**Arfgef2 (Brefeldin A-inhibited guanine nucleotide-exchange protein 2) in Rattus norvegicus**

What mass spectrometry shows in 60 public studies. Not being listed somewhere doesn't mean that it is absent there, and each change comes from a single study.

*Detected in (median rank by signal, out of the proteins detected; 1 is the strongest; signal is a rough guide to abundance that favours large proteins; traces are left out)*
* INS-1E cells  rank 1200 of 6300 (2 studies, 510 to 1800)
* PC12 cells  rank 810 of 2900 (2 studies, 530 to 1100)
* lateral septum  rank 1000 of 3800 (1 study)
* neurointermediate lobe of pituitary  rank 1500 of 7400 (2 studies, 1000 to 2000)
* INS-1 cells  rank 1300 of 5000 (1 study)
* submandibular gland  rank 1500 of 4700 (1 study)
* INS-1 832/13 cells  rank 1200 of 3200 (1 study)
* cerebral cortex  rank 1400 of 3900 (1 study)
* medial prefrontal cortex  rank 1500 of 4500 (1 study)
* frontal cortex  rank 1700 of 5800 (2 studies, 1400 to 2000)
* NR8383 macrophages  rank 850 of 1300 (1 study)
* spinal cord  rank 1900 of 6200 (3 studies, 1400 to 2500)
* kidney  rank 1800 of 5100 (5 studies, 1300 to 2500)
* heart  rank 2200 of 6400 (3 studies, 1700 to 3800)
* brain  rank 1700 of 3600 (4 studies, 1200 to 1800)
* right ventricle  rank 2100 of 5300 (1 study)
* cultured neuronal cells  rank 2300 of 6300 (1 study)
* left ventricle  rank 2200 of 5400 (1 study)
* lung  rank 2600 of 7600 (2 studies, 2200 to 2900)
* right atrium  rank 2300 of 5700 (1 study)
* hippocampus  rank 2100 of 4800 (7 studies, 450 to 3200)
* medial amygdala  rank 2100 of 4500 (1 study)
* left atrium  rank 2400 of 5600 (1 study)
* prostate  rank 2100 of 3900 (1 study)
* liver  rank 2000 of 3500 (9 studies, middle half 1300 to 2100)
* cerebellum molecular layer  rank 2500 of 5100 (1 study)
* neocortex  rank 2000 of 3300 (1 study)
* cortical neurons  rank 2500 of 4700 (1 study)
* spermatocytes  rank 2400 of 4300 (1 study)
* heart left ventricle  rank 2200 of 3400 (1 study)
* spermatids  rank 2400 of 4200 (1 study)
* nucleus accumbens  rank 2900 of 5900 (2 studies, 2700 to 3100)
* testis  rank 2500 of 4200 (2 studies, 2000 to 2900)
* NR8383 cells  rank 2900 of 6000 (1 study)
* RCS cells  rank 2200 of 3400 (1 study)
* cerebellar white matter  rank 2800 of 4900 (1 study)
* kidney tubules  rank 3100 of 5900 (1 study)
* primitive heart tube  rank 3400 of 7100 (1 study)
* trigeminal ganglion  rank 2900 of 4800 (1 study)
* heart primordium  rank 3600 of 7200 (1 study)
* bone marrow mesenchymal stromal cells  rank 4000 of 7300 (1 study)
* cardiomyocytes  rank 3500 of 5500 (1 study)
* glomerulus  rank 3900 of 6200 (1 study)

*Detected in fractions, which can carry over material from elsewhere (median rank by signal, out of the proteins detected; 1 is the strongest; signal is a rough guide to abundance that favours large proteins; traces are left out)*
* INS-1E cells, cytoplasm  rank 800 of 6800 (1 study)
* frontal cortex, synaptosomes  rank 1400 of 6700 (1 study)

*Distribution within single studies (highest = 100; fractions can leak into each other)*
* fractions of INS-1E cells: cytoplasm 100, whole 28, membranes 4, nucleus 3

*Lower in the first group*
* 7-day myotubes vs undifferentiated myoblasts — membrane-enriched fraction of rat L6 myoblast cell line differentiated into myotubes — 1.4-fold (n=3)

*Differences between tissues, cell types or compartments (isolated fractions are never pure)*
* cytoplasm vs total lysate — Rattus norvegicus INS-1E cells — 2.7-fold higher (n=3)
* membrane fraction vs total lysate — Rattus norvegicus INS-1E cells — 9-fold lower (n=3)
* nucleus vs total lysate — Rattus norvegicus INS-1E cells — 10-fold lower (n=3)
* kidney vs lung — Rattus norvegicus — 2-fold higher (n=8, technical repeats)
* lung vs kidney — Rattus norvegicus — 1.9-fold lower (n=4)
* testis vs kidney — Rattus norvegicus — 1.6-fold lower (n=4)

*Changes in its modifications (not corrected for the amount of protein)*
* S1518 phosphorylation (Q7TSU1): hyperosmotic stress vs untreated — differentiated rat L6 myotubes — 3-fold lower (n=3)